== IL1RN (Interleukin-1 receptor antagonist protein), Homo sapiens [P18510] ==

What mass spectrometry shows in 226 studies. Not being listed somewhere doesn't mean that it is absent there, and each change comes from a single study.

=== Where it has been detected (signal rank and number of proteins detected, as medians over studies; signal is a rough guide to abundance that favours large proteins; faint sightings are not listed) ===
* skin organoid epidermis — no. 110 of 7100 (1 study)
* microglia — no. 120 of 7200 (1 study)
* vagina (microbial community with Homo sapiens) — no. 35 of 520 (1 study)
* bronchial epithelial cells (Homo sapiens with Severe acute respiratory syndrome-related coronavirus) — no. 150 of 5400 (1 study)
* bronchial epithelial cells (Homo sapiens with Severe acute respiratory syndrome coronavirus 2) — no. 160 of 5400 (1 study)
* saliva (microbial community with Homo sapiens) — no. 87 of 1100 (1 study)
* ocular surface — no. 110 of 1600 (1 study)
* esophageal epithelium — no. 140 of 2500 (1 study)
* gingival crevicular fluid (Homo sapiens with microbial community) — no. 140 of 2500 (1 study)
* tear fluid — no. 140 of 2100 (8 studies, middle half 120 to 170)
* stratum corneum — no. 180 of 3500 (1 study)
* saliva — no. 71 of 520 (17 studies, middle half 60 to 91)
* organotypic epidermis — no. 270 of 6700 (1 study)
* tear fluid and conjunctival cells — no. 110 of 1100 (1 study)
* esophagus — no. 200 of 3400 (5 studies, 32 to 1200)
* gingival crevicular fluid — no. 110 of 880 (1 study)
* buccal epithelial cells — no. 79 of 440 (1 study)
* gingiva — no. 160 of 1400 (1 study)
* uterine fluid — no. 220 of 2400 (1 study)
* sputum — no. 190 of 1800 (3 studies, 84 to 220)
* mature monocyte-derived dendritic cells (Homo sapiens with human herpesvirus 2) — no. 320 of 3800 (1 study)
* monocyte-derived mature dendritic cells — no. 360 of 3900 (1 study)
* monocyte-derived mature dendritic cells (Homo sapiens with Human alphaherpesvirus 1) — no. 410 of 3900 (1 study)
* upper respiratory tract swabs (Homo sapiens with Severe acute respiratory syndrome coronavirus 2) — no. 240 of 1200 (1 study)
* monocyte-derived mature dendritic cells (Homo sapiens with Human alphaherpesvirus 2) — no. 430 of 3900 (1 study)
* epidermis of skin equivalent — no. 450 of 3700 (1 study)
* cervix — no. 180 of 460 (1 study)
* mature monocyte-derived dendritic cells (Homo sapiens with human herpesvirus 1) — no. 520 of 3800 (1 study)
* head and neck squamous cell carcinoma tumor — no. 870 of 9200 (1 study)
* mature monocyte-derived dendritic cells — no. 560 of 3800 (1 study)
* tumor-associated macrophages — no. 650 of 4700 (2 studies, 280 to 1000)
* HGEK-16 gingival keratinocytes (Homo sapiens with Aggregatibacter actinomycetemcomitans) — no. 560 of 3300 (1 study)
* urine — no. 460 of 2000 (7 studies, 260 to 950)
* bronchoalveolar lavage fluid — no. 500 of 2000 (1 study)
* bronchial epithelial cells — no. 800 of 4600 (2 studies, 260 to 1300)
* dental plaque (microbial community with Homo sapiens) — no. 580 of 2500 (1 study)
* HGEK-16 gingival keratinocytes (Homo sapiens with Aggregatibacter aphrophilus) — no. 680 of 3300 (1 study)
* epidermal keratinocytes — no. 640 of 2600 (2 studies, 220 to 1100)
* alveolar type 2 epithelial cells — no. 660 of 2600 (1 study)
* sweat — no. 390 of 920 (2 studies)
* colon goblet cells — no. 1100 of 6800 (1 study)
* tumor interstitial fluid — no. 640 of 2200 (1 study)
* amniotic fluid cells — no. 590 of 1800 (3 studies, 370 to 780)
* tonsil — no. 840 of 3600 (2 studies, 800 to 870)
* epidermis — no. 650 of 2100 (4 studies, 270 to 790)
* pancreatic ductal adenocarcinoma xenograft (Homo sapiens with Mus musculus) — no. 760 of 2800 (1 study)
* dermal interstitial fluid — no. 520 of 1300 (1 study)
* anus — no. 740 of 2600 (1 study)
* urothelial cells (Homo sapiens with BK polyomavirus) — no. 1300 of 7500 (1 study)
* urothelial cells — no. 1400 of 7500 (1 study)
* nasal secretions — no. 610 of 1400 (1 study)
* monocyte-derived macrophages — no. 1100 of 4300 (9 studies, middle half 800 to 1200)
* oral squamous cell carcinoma — no. 1200 of 4600 (1 study)
* A431 cells — no. 1300 of 6200 (2 studies, 480 to 2200)
* skin — no. 1000 of 3400 (9 studies, middle half 860 to 1100)
* inner limiting membrane — no. 460 of 670 (1 study)
* luminal progenitor cells — no. 1400 of 5800 (1 study)
* THP-1 macrophages — no. 1300 of 4900 (7 studies, 590 to 3700)
* limbal epithelial stem cells — no. 1200 of 4100 (1 study)
* mammary xenograft tumor (Homo sapiens with Mus musculus) — no. 1700 of 8100 (1 study)
* THP-1 cells (Homo sapiens with Mycobacterium marinum) — no. 1000 of 3100 (1 study)
* nasal epithelium ALI culture (Homo sapiens with Severe acute respiratory syndrome coronavirus 2) — no. 1300 of 4300 (1 study)
* HGEK-16 gingival keratinocytes (Homo sapiens with Aggregatibacter aphrophilus with Aggregatibacter actinomycetemcomitans) — no. 1200 of 3300 (1 study)
* HaCaT cells (Homo sapiens with Human alphaherpesvirus 1) — no. 1600 of 5800 (1 study)
* intestinal epithelial cell monolayers — no. 1600 of 5500 (1 study)
* keratinocytes — no. 1400 of 4100 (4 studies, 1300 to 2100)
* HaCaT cells — no. 1600 of 4900 (6 studies, 780 to 2500)
* urothelial tumoroids — no. 1400 of 3800 (1 study)
* nasal epithelium ALI culture — no. 1500 of 4300 (1 study)
* HGEK-16 gingival keratinocytes — no. 1300 of 3100 (1 study)
* HCA2 fibroblasts — no. 1100 of 2000 (1 study)
* monocyte-derived dendritic cells — no. 1100 of 2100 (1 study)
* craniopharyngioma — no. 1800 of 5300 (1 study)
* SW1990 cells — no. 2100 of 7000 (1 study)
* urothelial tumor cells — no. 1500 of 3700 (1 study)
* exocrine pancreas parenchyma — no. 1900 of 5900 (1 study)
* amnion — no. 1200 of 2100 (1 study)
* transplanted colon organoids — no. 2100 of 6700 (1 study)
* enteroids — no. 2100 of 6300 (1 study)
* U-87 MG cells — no. 2300 of 7900 (2 studies, 1600 to 3100)
* macrophages — no. 1700 of 3900 (1 study)
* surgical drain fluid — no. 1100 of 1700 (1 study)
* pancreas — no. 2100 of 6200 (1 study)
* naive B cells — no. 1200 of 1800 (1 study)
* neutrophils — no. 1600 of 3200 (3 studies, 1600 to 2200)
* colon organoids — no. 2600 of 7500 (1 study)
* THP-1 macrophages (Homo sapiens with Vaccinia virus) — no. 2500 of 7200 (1 study)
* NUGC cells — no. 1400 of 2200 (1 study)
* low-grade serous ovarian carcinoma cell lines — no. 2300 of 5500 (1 study)
* Calu-3 cells (Homo sapiens with Severe acute respiratory syndrome coronavirus 2) — no. 2600 of 7400 (4 studies, 2200 to 3400)
* HPDE cells — no. 1500 of 2500 (1 study)
* intestinal organoid monolayers (Homo sapiens with microbial community) — no. 2500 of 6300 (1 study)
* circulating osteoprogenitor cells — no. 1700 of 2900 (1 study)
* iPSC-derived macrophages — no. 2300 of 5300 (3 studies, 1400 to 5900)
* HCC1937 cells — no. 2100 of 4100 (1 study)
* blood neutrophils — no. 2200 of 4200 (4 studies, 2100 to 2400)
* iPSC-derived microglia — no. 2800 of 6500 (1 study)
* jejunal enterocytes — no. 2700 of 6200 (1 study)
* MCF10A cells — no. 2900 of 6300 (5 studies, 920 to 3500)
* granulosa cells — no. 2600 of 4600 (2 studies, 1500 to 3600)
* Calu-3 cells — no. 3300 of 7400 (2 studies, 2100 to 4400)
* skin-derived mast cells — no. 2400 of 4100 (1 study)
* pancreatic tumor — no. 3500 of 8200 (2 studies, 1800 to 5100)
* pancreatic stroma — no. 2900 of 5300 (1 study)
* MDA-MB-415 cells — no. 2500 of 4000 (1 study)
* breast — no. 3400 of 7300 (1 study)
* urinary bladder — no. 2700 of 4600 (1 study)
* LNCaP AI cells — no. 3500 of 6700 (1 study)
* HepG2 cells — no. 3800 of 7800 (10 studies, middle half 3600 to 4500)
* jejunal mucosa — no. 3500 of 6400 (1 study)
* carotid atherosclerotic plaque — no. 2900 of 4400 (1 study)
* colon — no. 3000 of 4800 (1 study)
* HepAD38 cells — no. 2900 of 4400 (1 study)
* HPAC cells — no. 3600 of 6100 (1 study)
* N/TERT-1 keratinocytes — no. 3900 of 6900 (1 study)
* THP-1 cells — no. 3300 of 5000 (4 studies, 1400 to 4400)
* NCI-H292 cells — no. 3700 of 6000 (1 study)
* melanoma — no. 3700 of 6100 (2 studies, 2800 to 4700)
* liver — no. 3900 of 6300 (2 studies, 3600 to 4100)
* jejunal enteroids — no. 4000 of 6700 (1 study)
* LNCaP cells — no. 4700 of 8800 (1 study)
* lung tumor — no. 4200 of 6800 (2 studies, 3800 to 4500)
* peripheral blood mononuclear cells — no. 4100 of 6600 (1 study)
* HT-29 cells — no. 5000 of 9400 (2 studies, 5000 to 5100)
* metastatic pancreatic ductal adenocarcinoma tumor — no. 4500 of 7000 (1 study)
* Caco-2 cells (Homo sapiens with Severe acute respiratory syndrome coronavirus 2) — no. 4800 of 7400 (1 study)
* Caco-2 cells — no. 4900 of 7400 (1 study)
* ovarian tumor — no. 5500 of 8900 (1 study)
* colorectal tumor — no. 5900 of 10000 (1 study)
* SW1463 cells — no. 6000 of 8600 (1 study)

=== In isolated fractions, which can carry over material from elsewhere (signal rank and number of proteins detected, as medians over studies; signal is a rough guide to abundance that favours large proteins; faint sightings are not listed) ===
* monocyte-derived macrophages, culture medium — no. 91 of 930 (1 study)
* salivary pellicle, pellicle — no. 120 of 450 (1 study)
* saliva, extracellular vesicles — no. 190 of 720 (2 studies, 56 to 320)
* nasal epithelial cells, mucus — no. 600 of 4000 (1 study)
* MCF10A cells, extracellular vesicles — no. 440 of 2100 (1 study)
* bronchial epithelial cells, mucus — no. 670 of 4000 (1 study)
* amniotic fluid, extracellular vesicles — no. 500 of 1900 (1 study)
* HBEC34-KT cells, culture medium — no. 1000 of 5000 (1 study)

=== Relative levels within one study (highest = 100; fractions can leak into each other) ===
* stomach cancer cell lines 100, upper aerodigestive tract cancer cell lines 75, large intestine cancer cell lines 48, autonomic ganglia cancer cell lines 41, down to soft tissue cancer cell lines 10
* SUM149PT cells 100, BT-20 cells 16, HCC1419 cells 7, HCC1143 cells 7, down to T47D cells 6
* HCC1937 cells 100, MDA-MB-468 cells 28, MDA-MB-231 cells 11, SUM185PE cells 8, down to HCC2157 cells 7
* SEM cells 100, BE-13 cells 54, TMD5 cells 50, MOLT-14 cells 45, down to Jurkat cells 8
* CAL-33 cells 100, SK-N-AS cells 8
* A431 cells 100
* SW1990 cells 100, HPAC cells 33, Panc 10.05 cells 16

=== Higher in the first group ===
* human acute myeloid leukaemia cells | TGS1 knockdown vs control shRNA | 2-fold (n=3)
* albumin-depleted amniotic fluid from pregnant women | about 26 weeks vs about 20 weeks of gestation | 1.7-fold (n=7)
* albumin-depleted amniotic fluid from pregnant women | about 31-33 weeks vs about 20 weeks of gestation | 3.7-fold (n=7)
* albumin-depleted amniotic fluid from pregnant women | about 31-33 weeks vs about 26 weeks of gestation | 2.1-fold (n=7)
* culture medium of human articular cartilage explants | inflammatory cytokines (TNF-alpha, IL-6, sIL-6R) vs untreated | 27-fold (n=3, technical repeats)
* primary normal human bronchial epithelial cells (NHBE) grown in culture | SARS-CoV infection vs mock, both vehicle-treated | 1.6-fold (n=6)
* primary normal human bronchial epithelial cells (NHBE) grown in culture | SARS-CoV-2 infection vs mock, both vehicle-treated | 1.6-fold (n=6)
* human Calu-3 cells | SARS-CoV-2 infection (24 h) vs mock | 2.4-fold (n=3)
* human HaCaT keratinocyte cell pellets | IL-1β vs vehicle control | 1.7-fold (n=5)
* CD34-positive hematopoietic stem cells from mobilized peripheral blood of healthy donors, expanded in vitro | 14 days on 3D PDMS scaffolds vs day 0 | 5.3-fold (n=4)
* macrophages differentiated from human induced pluripotent stem cells | IL-4 (48 h) vs untreated | 2.7-fold (n=3)
* human iPSC-derived macrophages (KOLF2 line) differentiated in culture | LPS (6 h) vs unstimulated | 10-fold (n=3)
* human iPSC-derived macrophages (KOLF2 line) differentiated in culture | LPS (24 h) vs unstimulated | 18-fold (n=3)
* early-stage non-small cell lung cancer tumours | squamous cell carcinoma vs adenocarcinoma | 2.4-fold (n=32)
* monocyte-derived myeloid cells from healthy human blood donors vs monocytes from healthy human blood donors | M1 macrophages vs monocytes | 16-fold (n=3)
* monocyte-derived myeloid cells from healthy human blood donors vs monocytes from healthy human blood donors | M2 macrophages vs monocytes | 16-fold (n=3)
* CD14+ monocytes purified from human peripheral blood and cultured 4 h in RPMI with 5% FCS | LPS (100 ng/ml, 4 h) vs unstimulated | quantified only in TRAPS LPS (n=5)
* in vitro polarized macrophages derived from blood monocytes of healthy donors | M1 polarization (LPS + IFN-gamma) vs M2 polarization (IL-4 + IL-13) | 9.2-fold (n=3)
* human monocyte-derived macrophages | metformin vs no metformin, both with IFN-gamma | 1.9-fold (n=8)
* monocyte-derived myeloid cells from healthy human blood donors | CAF-induced MDSC vs immature dendritic cells | 2.8-fold (n=3)
* human N/TERT keratinocytes grown on fibronectin-coated dishes for 96 h | HPV8 E7 expression vs empty vector | 3.9-fold (n=6)
* saliva of adults with stage III grade C periodontitis | 6 months after non-surgical periodontal treatment vs before treatment | 1.5-fold (n=10)
* human SW1222 colorectal cancer cells | hypoxia vs normoxia, both at pH 7.4 | 2.2-fold (n=3)
* human SW1222 colorectal cancer cells | hypoxia vs normoxia, both at pH 6.4 | 3.8-fold (n=3)
* human SW1222 colorectal cancer cells | acidic pH 6.4 vs pH 7.4, both in hypoxia | 2.7-fold (n=3)
* human THP-1 monocytic cells | interferon alpha (10 ng/mL, 16 h) vs untreated | 1.4-fold (n=3)
* PMA-differentiated human THP-1 macrophages vs human THP-1 cells | PMA-differentiated M0 macrophages vs undifferentiated THP-1 monocytes | 15-fold (n=3)
* human U1 promonocytic cells latently infected with HIV-1 | prostratin vs untreated | 3.6-fold (n=3)
* human U1 promonocytic cells latently infected with HIV-1 | DON vs untreated | 2.4-fold (n=3)
* human U1 promonocytic cells latently infected with HIV-1 | DON plus prostratin vs untreated | 2-fold (n=3)

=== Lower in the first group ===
* human 22Rv1 prostate cancer cells vs human RWPE-1 benign prostate epithelial cells | 22Rv1 prostate cancer cells vs benign RWPE-1 cells, both in MEM | quantified only in RWPE-1 MEM (n=3)
* human BT-549 breast cancer cells vs human MCF-10A breast epithelial cells | BT-549 triple-negative breast cancer cells vs non-tumorigenic MCF-10A cells | 5.5-fold (n=9)
* esophageal biopsies from people | active eosinophilic esophagitis vs controls without active disease | 3.7-fold (n=15)
* esophageal biopsies from humans | Barrett's esophagus vs normal esophagus | 16-fold (n=5)
* esophageal epithelial biopsies from adults | eosinophilic esophagitis vs healthy control | 3.2-fold (n=10)
* macrophages differentiated from human induced pluripotent stem cells | IFNγ plus LPS vs IL-4 (48 h) | 2.3-fold (n=3)
* human LNCaP prostate cancer cells vs human RWPE-1 benign prostate epithelial cells | LNCaP prostate cancer cells vs benign RWPE-1 cells, both in MEM | quantified only in RWPE-1 MEM (n=3)
* early-stage non-small cell lung cancer tumours | large cell neuroendocrine carcinoma vs adenocarcinoma | 1.6-fold (n=10)
* human MCF7 breast cancer cells | long-term estrogen-deprived (LTED) vs parental, both serum-starved and unstimulated | quantified only in parental 0 min (n=3)
* human MDA-MB-231 breast cancer cells vs human MCF-10A breast epithelial cells | MDA-MB-231 triple-negative breast cancer cells vs non-tumorigenic MCF-10A cells | 9.8-fold (n=9)
* human PC3 prostate cancer cells vs human RWPE-1 benign prostate epithelial cells | PC3 prostate cancer cells vs benign RWPE-1 cells, both in MEM | quantified only in RWPE-1 MEM (n=3)
* human RWPE-1 benign prostate epithelial cells | KSFM vs MEM culture medium in RWPE-1 cells | 1.8-fold (n=3)
* full-thickness skin biopsies from leg wounds of healthy older adults | 2 days after wounding vs 1 day after wounding | 1.6-fold (n=14)
* postoperative abdominal drain fluid from patients after pancreatic surgery | postoperative leakage vs no leakage, day 1 after surgery | 2-fold (n=14)
* culture supernatant of human THP-1 cells | TNF plus cycloheximide (4 h) vs before treatment | 2-fold (n=4)
* culture supernatant of human THP-1 cells | TNF plus cycloheximide (24 h) vs before treatment | 3.7-fold (n=4)
* human VL-17A cells (HepG2 derivative overexpressing alcohol dehydrogenase and CYP2E1) | 100 mM ethanol for 48 h vs untreated | 1.7-fold (n=5)

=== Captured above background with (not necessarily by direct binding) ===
* anti-GFP pull-downs from human hTERT-RPE1 WDR34-knockout cells stably expressing GFP-tagged proteins | GFP-WDR34-Q158* pull-down vs GFP alone | 2.3-fold (n=2)

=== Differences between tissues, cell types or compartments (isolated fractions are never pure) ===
* Homo sapiens | HepG2 cells vs PH5CH hepatocytes | quantified only in HepG2 (n=3)
* Homo sapiens | ductal organoids vs exocrine tissue | quantified only in Ductal organoids (n=2)